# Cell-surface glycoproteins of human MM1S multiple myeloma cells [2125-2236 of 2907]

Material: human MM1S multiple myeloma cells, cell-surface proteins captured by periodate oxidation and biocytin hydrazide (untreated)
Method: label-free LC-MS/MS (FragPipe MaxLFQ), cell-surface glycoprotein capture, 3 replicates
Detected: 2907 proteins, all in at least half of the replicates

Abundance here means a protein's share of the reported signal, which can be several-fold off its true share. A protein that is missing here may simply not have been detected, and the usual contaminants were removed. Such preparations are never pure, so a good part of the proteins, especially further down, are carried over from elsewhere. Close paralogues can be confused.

| Rank | Gene | Name | Amount (ppm) | Known location |
| --- | --- | --- | --- | --- |
| 2125 | ACTL6A | Actin-like protein 6A | 79 | nucleus |
| 2126 | NDNF | Protein NDNF | 78 | secreted |
| 2127 | OXA1L | Mitochondrial inner membrane protein OXA1L | 78 | mitochondrion |
| 2128 | ILVBL | 2-hydroxyacyl-CoA lyase 2 | 78 | endoplasmic reticulum |
| 2129 | EWSR1 | RNA-binding protein EWS | 78 | nucleus and cytoplasm |
| 2130 | DEF6 | Differentially expressed in FDCP 6 homolog | 78 | cytoplasm and cell membrane |
| 2131 | RAB9A | Ras-related protein Rab-9A | 78 | cell membrane and endoplasmic reticulum |
| 2132 | PSMD4 | 26S proteasome non-ATPase regulatory subunit 4 | 78 |  |
| 2133 | TRMT1L | tRNA (guanine(27)-N(2))-dimethyltransferase | 78 | nucleus and nucleolus |
| 2134 | HEATR3 | HEAT repeat-containing protein 3 | 78 |  |
| 2135 | IDH3B | Isocitrate dehydrogenase [NAD] subunit beta, mitochondrial | 78 | mitochondrion |
| 2136 | SKP1 | S-phase kinase-associated protein 1 | 78 |  |
| 2137 | RTRAF | RNA transcription, translation and transport factor protein | 78 | nucleus and cytoplasm |
| 2138 | ACOT8 | Acyl-coenzyme A thioesterase 8 | 78 | peroxisome |
| 2139 | CLN6 | Ceroid-lipofuscinosis neuronal protein 6 | 78 | endoplasmic reticulum |
| 2140 | DAGLB | Diacylglycerol lipase-beta | 78 | cell membrane |
| 2141 | EIF4E2 | Eukaryotic translation initiation factor 4E type 2 | 78 | cytoplasm and p-body |
| 2142 | MYG1 | MYG1 exonuclease | 77 | nucleus and nucleoplasm |
| 2143 | ANXA4 | Annexin A4 | 77 | zymogen granule membrane |
| 2144 | PPP2R1B | Serine/threonine-protein phosphatase 2A 65 kDa regulatory subunit A beta isoform | 77 |  |
| 2145 | SUGP2 | SURP and G-patch domain-containing protein 2 | 77 | nucleus |
| 2146 | CAPRIN1 | Caprin-1 | 77 | cytoplasm and cytoplasmic ribonucleoprotein granule |
| 2147 | FAM91A1 | Protein FAM91A1 | 77 | Golgi and cytoplasmic vesicle |
| 2148 | PRPF38A | Pre-mRNA-splicing factor 38A | 77 | nucleus |
| 2149 | PRKAR2A | cAMP-dependent protein kinase type II-alpha regulatory subunit | 77 | cytoplasm and cell membrane |
| 2150 | DST | Dystonin | 77 | cytoplasm and cytoskeleton |
| 2151 | VPS13A | Intermembrane lipid transfer protein VPS13A | 77 | mitochondrion and endoplasmic reticulum |
| 2152 | TOR3A | Torsin-3A | 77 | cytoplasm and endoplasmic reticulum |
| 2153 | OGFR | Opioid growth factor receptor | 77 | cytoplasm and nucleus |
| 2154 | HAX1 | HCLS1-associated protein X-1 | 77 | mitochondrion and endoplasmic reticulum |
| 2155 | EXOC8 | Exocyst complex component 8 | 77 | cytoplasm and perinuclear region |
| 2156 | ARMC8 | Armadillo repeat-containing protein 8 | 77 | nucleus and cytoplasm |
| 2157 | TWF2 | Twinfilin-2 | 77 | cytoplasm and cytoskeleton |
| 2158 | IRF5 | Interferon regulatory factor 5 | 77 | cytoplasm and nucleus |
| 2159 | RAB30 | Ras-related protein Rab-30 | 76 | membrane and Golgi |
| 2160 | CDC5L | Cell division cycle 5-like protein | 76 | nucleus and cytoplasm |
| 2161 | SCAMP2 | Secretory carrier-associated membrane protein 2 | 76 | Golgi and recycling endosome membrane |
| 2162 | WDR36 | WD repeat-containing protein 36 | 76 | nucleus and nucleolus |
| 2163 | MAP2K4 | Dual specificity mitogen-activated protein kinase kinase 4 | 76 | cytoplasm and nucleus |
| 2164 | SLC25A40 | Mitochondrial glutathione transporter SLC25A40 | 76 | mitochondrion |
| 2165 | NAA50 | N-alpha-acetyltransferase 50 | 76 | cytoplasm and nucleus |
| 2166 | ARHGAP30 | Rho GTPase-activating protein 30 | 76 | cytoplasmic vesicle |
| 2167 | MRPL14 | Large ribosomal subunit protein uL14m | 76 | mitochondrion |
| 2168 | MRE11 | Double-strand break repair protein MRE11 | 76 | nucleus and chromosome |
| 2169 | VPS36 | Vacuolar protein-sorting-associated protein 36 | 76 | cytoplasm and endosome |
| 2170 | POGZ | Pogo transposable element with ZNF domain | 76 | nucleus and chromosome |
| 2171 | EDEM2 | ER degradation-enhancing alpha-mannosidase-like protein 2 | 76 | endoplasmic reticulum |
| 2172 | PLEKHA2 | Pleckstrin homology domain-containing family A member 2 | 76 | cytoplasm and cell membrane |
| 2173 | NSUN4 | 5-cytosine rRNA methyltransferase NSUN4 | 76 | mitochondrion |
| 2174 | ALDOC | Fructose-bisphosphate aldolase C | 76 |  |
| 2175 | MBD1 | Methyl-CpG-binding domain protein 1 | 76 | nucleus and chromosome |
| 2176 | COIL | Coilin | 76 | nucleus and cajal body |
| 2177 | POGLUT2 | Protein O-glucosyltransferase 2 | 76 | endoplasmic reticulum |
| 2178 | CCM2 | Cerebral cavernous malformations 2 protein | 76 | cytoplasm |
| 2179 | NRBP1 | Nuclear receptor-binding protein | 76 | cytoplasm and cell cortex |
| 2180 | GTF3C3 | General transcription factor 3C polypeptide 3 | 76 | nucleus |
| 2181 | ACAP1 | Arf-GAP with coiled-coil, ANK repeat and PH domain-containing protein 1 | 75 | recycling endosome membrane |
| 2182 | PHIP | PH-interacting protein | 75 | nucleus |
| 2183 | TLE3 | Transducin-like enhancer protein 3 | 75 | nucleus |
| 2184 | PLPBP | Pyridoxal phosphate homeostasis protein | 75 |  |
| 2185 | PELP1 | Proline-, glutamic acid- and leucine-rich protein 1 | 75 | nucleus and nucleolus |
| 2186 | CIB1 | Calcium and integrin-binding protein 1 | 75 | membrane and cell membrane |
| 2187 | ARHGEF7 | Rho guanine nucleotide exchange factor 7 | 75 | cell junction and focal adhesion |
| 2188 | RASA3 | Ras GTPase-activating protein 3 | 75 | cell membrane |
| 2189 | SYVN1 | E3 ubiquitin-protein ligase synoviolin | 75 | endoplasmic reticulum |
| 2190 | VPS18 | Vacuolar protein sorting-associated protein 18 homolog | 75 | late endosome membrane and lysosome |
| 2191 | STRN | Striatin | 75 | cytoplasm and membrane |
| 2192 | DOLPP1 | Dolichyldiphosphatase 1 | 75 | endoplasmic reticulum |
| 2193 | CENPC | Centromere protein C | 75 | nucleus and chromosome |
| 2194 | EEA1 | Early endosome antigen 1 | 75 | cytoplasm and early endosome membrane |
| 2195 | APPL1 | DCC-interacting protein 13-alpha | 75 | early endosome membrane and nucleus |
| 2196 | POFUT1 | GDP-fucose protein O-fucosyltransferase 1 | 75 | endoplasmic reticulum |
| 2197 | DNAJC1 | DnaJ homolog subfamily C member 1 | 75 | endoplasmic reticulum and nucleus |
| 2198 | PARG | Poly(ADP-ribose) glycohydrolase | 75 | nucleus and cytoplasm |
| 2199 | PKN1 | Serine/threonine-protein kinase N1 | 75 | cytoplasm and nucleus |
| 2200 | MRPS7 | Small ribosomal subunit protein uS7m | 75 | mitochondrion |
| 2201 | SURF1 | Surfeit locus protein 1 | 75 | mitochondrion |
| 2202 | NUDT2 | Bis(5'-nucleosyl)-tetraphosphatase [asymmetrical] | 74 |  |
| 2203 | GFM2 | Ribosome-releasing factor 2, mitochondrial | 74 | mitochondrion |
| 2204 | SLCO4C1 | Solute carrier organic anion transporter family member 4C1 | 74 | basolateral cell membrane |
| 2205 | RABL6 | Rab-like protein 6 | 74 | cytoplasm and nucleus |
| 2206 | GOT1 | Aspartate aminotransferase, cytoplasmic | 74 | cytoplasm |
| 2207 | TRA2A | Transformer-2 protein homolog alpha | 74 | nucleus |
| 2208 | PTPN1 | Tyrosine-protein phosphatase non-receptor type 1 | 74 | endoplasmic reticulum |
| 2209 | CDK14 | Cyclin-dependent kinase 14 | 74 | cell membrane and cytoplasm |
| 2210 | NBEAL2 | Neurobeachin-like protein 2 | 74 | endoplasmic reticulum |
| 2211 | SREK1 | Splicing regulatory glutamine/lysine-rich protein 1 | 74 | nucleus |
| 2212 | DDX56 | Probable ATP-dependent RNA helicase DDX56 | 74 | nucleus and nucleolus |
| 2213 | ACTR1A | Alpha-centractin | 74 | cytoplasm and cytoskeleton |
| 2214 | RBM47 | RNA-binding protein 47 | 74 | nucleus and cytoplasm |
| 2215 | XPNPEP1 | Xaa-Pro aminopeptidase 1 | 74 | cytoplasm and cytosol |
| 2216 | PIK3R4 | Phosphoinositide 3-kinase regulatory subunit 4 | 74 | late endosome and cytoplasmic vesicle |
| 2217 | NMT1 | Glycylpeptide N-tetradecanoyltransferase 1 | 73 | cytoplasm and cytosol |
| 2218 | UQCRQ | Cytochrome b-c1 complex subunit 8 | 73 | mitochondrion |
| 2219 | ZNRD2 | Protein ZNRD2 | 73 | cytoplasm |
| 2220 | SLC27A4 | Long-chain fatty acid transport protein 4 | 73 | endoplasmic reticulum |
| 2221 | RPS6KA1 | Ribosomal protein S6 kinase alpha-1 | 73 | nucleus and cytoplasm |
| 2222 | SF1 | Splicing factor 1 | 73 | nucleus |
| 2223 | URB1 | Nucleolar pre-ribosomal-associated protein 1 | 73 | nucleus and nucleolus |
| 2224 | USP24 | Ubiquitin carboxyl-terminal hydrolase 24 | 73 |  |
| 2225 | GRWD1 | Glutamate-rich WD repeat-containing protein 1 | 73 | nucleus and nucleolus |
| 2226 | KTN1 | Kinectin | 73 | endoplasmic reticulum |
| 2227 | PRIM1 | DNA primase small subunit | 73 |  |
| 2228 | MAP2K7 | Dual specificity mitogen-activated protein kinase kinase 7 | 73 | nucleus and cytoplasm |
| 2229 | PPP1R7 | Protein phosphatase 1 regulatory subunit 7 | 73 | nucleus |
| 2230 | BCAT2 | Branched-chain-amino-acid aminotransferase, mitochondrial | 73 | mitochondrion |
| 2231 | SH3GLB2 | Endophilin-B2 | 73 | cytoplasm |
| 2232 | MRPS21 | Small ribosomal subunit protein bS21m | 73 | mitochondrion |
| 2233 | PDHX | Pyruvate dehydrogenase protein X component, mitochondrial | 73 | mitochondrion |
| 2234 | ZNF512 | Zinc finger protein 512 | 72 | nucleus |
| 2235 | PMM2 | Phosphomannomutase 2 | 72 | cytoplasm |
| 2236 | HOMER3 | Homer protein homolog 3 | 72 | cytoplasm and postsynaptic density |